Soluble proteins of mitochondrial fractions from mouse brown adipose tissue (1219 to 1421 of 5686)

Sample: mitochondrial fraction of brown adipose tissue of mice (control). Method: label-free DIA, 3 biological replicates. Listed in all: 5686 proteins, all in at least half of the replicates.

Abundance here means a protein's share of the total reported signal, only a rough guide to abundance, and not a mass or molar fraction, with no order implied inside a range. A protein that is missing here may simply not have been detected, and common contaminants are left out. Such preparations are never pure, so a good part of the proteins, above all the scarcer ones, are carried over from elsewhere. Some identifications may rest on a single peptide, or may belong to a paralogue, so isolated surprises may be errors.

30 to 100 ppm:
- 0610012G03Rik
- Abhd16a  usual location: membrane
- Abhd4
- Abr  usual location: cell projection and dendritic spine
- Acot8  usual location: peroxisome
- Actr1a  usual location: cytoplasm and cytoskeleton
- Acyp2
- Adh5  usual location: cytoplasm
- Adss1  usual location: cytoplasm and membrane
- Ahnak2
- Alg5  usual location: endoplasmic reticulum
- Ano10  usual location: cell membrane
- Ap1b1  usual location: cytoplasmic vesicle and clathrin-coated vesicle membrane
- Apom  usual location: secreted
- Arl8b  usual location: late endosome membrane and lysosome
- Armc10  usual location: endoplasmic reticulum and mitochondrion
- Arpc3  usual location: cytoplasm and cytoskeleton
- Aspn  usual location: secreted and extracellular space
- Atp6v1h  usual location: cytoplasmic vesicle and clathrin-coated vesicle membrane
- Bcl2l1  usual location: mitochondrion and nucleus
- Bet1  usual location: endoplasmic reticulum and Golgi
- Calu  usual location: endoplasmic reticulum and Golgi
- Capn2  usual location: cytoplasm and cell membrane
- Cd200  usual location: cell membrane
- Chchd1  usual location: mitochondrion and nucleus
- Chchd2  usual location: nucleus and mitochondrion
- Col14a1
- Cpsf1  usual location: nucleus and nucleoplasm
- Cr1l  usual location: membrane
- Crmp1  usual location: cytoplasm and cytoskeleton
- Cstb  usual location: cytoplasm
- Ctnnd1  usual location: cell junction and adherens junction
- Ctsf  usual location: lysosome
- Cxadr  usual location: cell membrane and basolateral cell membrane
- Cyp2d22
- Cyp4v2  usual location: endoplasmic reticulum
- Cyp51a1  usual location: endoplasmic reticulum and microsome membrane
- Dcaf8  usual location: nucleus and cytoplasm
- Ddt  usual location: cytoplasm
- Ddx6  usual location: cytoplasm and p-body
- Dennd4c  usual location: cytoplasmic vesicle membrane and cell membrane
- Dmac2l  usual location: mitochondrion
- Dnajc2
- Dnm1l  usual location: cytoplasm and cytosol
- Dpysl2  usual location: cytoplasm and cytosol
- Dync1li1  usual location: cytoplasm and chromosome
- Dynll1  usual location: cytoplasm and cytoskeleton
- Epb41l1
- Faf2  usual location: cytoplasm and lipid droplet
- Fam98a
- Farsa  usual location: cytoplasm
- Fcgrt  usual location: cell membrane and endosome membrane
- Fga  usual location: secreted
- Fitm2  usual location: endoplasmic reticulum
- Fth1  usual location: cytoplasm and cytoplasmic vesicle
- G3bp1  usual location: cytoplasm and cytosol
- Gaa  usual location: lysosome
- Gcn1  usual location: cytoplasm
- Gda
- Glg1  usual location: cell membrane and Golgi
- Gm17949
- Gnai3  usual location: cytoplasm and cell membrane
- Gnb4
- Gng12  usual location: cell membrane
- Gnpat  usual location: peroxisome
- Gorasp2  usual location: Golgi and endoplasmic reticulum
- Gosr1  usual location: Golgi
- Gpx3  usual location: secreted
- Grsf1  usual location: mitochondrion
- H2bc7/H2bc3/H2bc12/…  usual location: nucleus and chromosome
- Hars1  usual location: cytoplasm
- Hars2  usual location: mitochondrion
- Hbb-b2
- Hdhd2
- Hdhd5
- Hint3  usual location: cytoplasm and nucleus
- Hmox2  usual location: microsome membrane and endoplasmic reticulum
- Hnrnpd  usual location: nucleus and cytoplasm
- Hras  usual location: cell membrane and Golgi
- Hspa2  usual location: cytoplasm and cytoskeleton
- Ide
- Idi1  usual location: peroxisome
- Ier3ip1  usual location: endoplasmic reticulum
- Ilk  usual location: cell junction and focal adhesion
- Iqgap1  usual location: cell membrane and nucleus
- Isoc1
- Itga7
- Kpnb1  usual location: cytoplasm and nucleus
- Lactb2  usual location: mitochondrion
- Lama4  usual location: secreted and extracellular space
- Lamtor3  usual location: late endosome membrane
- Lars2  usual location: mitochondrion
- Lgals3bp  usual location: secreted and extracellular space
- Lipt2  usual location: mitochondrion
- Lmf1  usual location: endoplasmic reticulum
- Lonp2  usual location: peroxisome
- Lrg1
- Map4  usual location: cytoplasm and cytoskeleton
- Mapk3  usual location: cytoplasm and nucleus
- Mars2  usual location: mitochondrion
- Mcur1  usual location: mitochondrion
- Me3  usual location: mitochondrion
- Mrpl27  usual location: mitochondrion
- Mrpl28  usual location: mitochondrion
- Mrpl54  usual location: mitochondrion
- Mrps11  usual location: mitochondrion
- Mrps12  usual location: mitochondrion
- Mrps24  usual location: mitochondrion
- Mrps28  usual location: mitochondrion
- Msra  usual location: mitochondrion and cytoplasm
- Mtfr1  usual location: mitochondrion
- Mtnd4l  usual location: mitochondrion
- Myh9  usual location: cytoplasm and cytoskeleton
- Nadk2  usual location: mitochondrion
- Nampt  usual location: nucleus and cytoplasm
- Ncln  usual location: endoplasmic reticulum
- Ncstn  usual location: membrane and cytoplasmic vesicle membrane
- Ndrg3
- Negr1  usual location: cell membrane
- Nfs1  usual location: mitochondrion
- Nrp1  usual location: mitochondrion and cell membrane
- Nudt8  usual location: mitochondrion
- Oard1  usual location: nucleus and nucleoplasm
- Oplah  usual location: cytoplasm and cytosol
- Oxa1l  usual location: mitochondrion
- Pck2  usual location: mitochondrion
- Pcm1  usual location: cytoplasm and cytoskeleton
- Pdpr  usual location: mitochondrion
- Pfkp  usual location: cytoplasm
- Pgs1  usual location: mitochondrion
- Pi4ka  usual location: cytoplasm and cell membrane
- Pigs  usual location: endoplasmic reticulum
- Pip4p1  usual location: late endosome membrane and lysosome
- Pkn1  usual location: cytoplasm and nucleus
- Plcb4
- Plpbp
- Pnpla8  usual location: endoplasmic reticulum and mitochondrion
- Pnpt1  usual location: cytoplasm and mitochondrion
- Pon1  usual location: secreted and extracellular space
- Ppp1ca  usual location: cytoplasm and nucleus
- Prkcb  usual location: cytoplasm and nucleus
- Psmb2  usual location: cytoplasm and nucleus
- Ptbp2  usual location: nucleus
- Ptges3  usual location: cytoplasm
- Pzp  usual location: secreted
- R3hcc1l
- Rab5a  usual location: cell membrane and early endosome membrane
- Rab8b  usual location: cell membrane and cytoplasmic vesicle
- Rars2  usual location: mitochondrion
- Retsat  usual location: endoplasmic reticulum
- Rhoc  usual location: cell membrane and cleavage furrow
- Rin3  usual location: cytoplasm and cytoplasmic vesicle
- Rock1  usual location: cytoplasm and cytoskeleton
- Rpl13a  usual location: cytoplasm
- Rpl18a  usual location: cytoplasm
- Rpl23  usual location: cytoplasm
- Rpusd3  usual location: mitochondrion
- Sccpdh
- Sdhd  usual location: mitochondrion
- Sec63  usual location: endoplasmic reticulum
- Septin7
- Septin9  usual location: cytoplasm and cytoskeleton
- Serpina1d  usual location: secreted
- Serpina3n
- Sh2b2  usual location: cytoplasm and cell membrane
- Sh3kbp1  usual location: cytoplasm and cytoskeleton
- Shb  usual location: cytoplasm and cell membrane
- Shmt2  usual location: mitochondrion and cytoplasm
- Slc25a32  usual location: mitochondrion
- Slc27a4  usual location: endoplasmic reticulum
- Slc4a4  usual location: basolateral cell membrane and cell membrane
- Snrpd3  usual location: cytoplasm and cytosol
- Snx15  usual location: cytoplasm and membrane
- Snx9  usual location: cytoplasmic vesicle membrane and cell membrane
- Sort1  usual location: Golgi and endosome membrane
- Spcs2  usual location: endoplasmic reticulum
- Srp68  usual location: cytoplasm and nucleus
- Srp72
- Srp9  usual location: cytoplasm
- St13  usual location: cytoplasm
- Steap3  usual location: endosome membrane
- Svip  usual location: membrane and smooth endoplasmic reticulum membrane
- Syde1
- Tagln  usual location: cytoplasm
- Tagln2
- Tfrc  usual location: cell membrane and melanosome
- Tm9sf2  usual location: endosome membrane and Golgi
- Tmed7
- Tmem120b  usual location: nucleus
- Tmem135  usual location: mitochondrion and peroxisome
- Tmem160  usual location: mitochondrion
- Tmem242  usual location: mitochondrion
- Tmx1  usual location: endoplasmic reticulum and mitochondrion
- Tmx3  usual location: endoplasmic reticulum
- Tpd52l2
- Trmu  usual location: mitochondrion
- Tuba8  usual location: cytoplasm and cytoskeleton
- Uqcc5  usual location: mitochondrion
- Usp10  usual location: cytoplasm and nucleus
- Vps18  usual location: late endosome membrane and lysosome
- Vtn  usual location: secreted and extracellular space
- Yars2  usual location: mitochondrion
- Znrd2  usual location: cytoplasm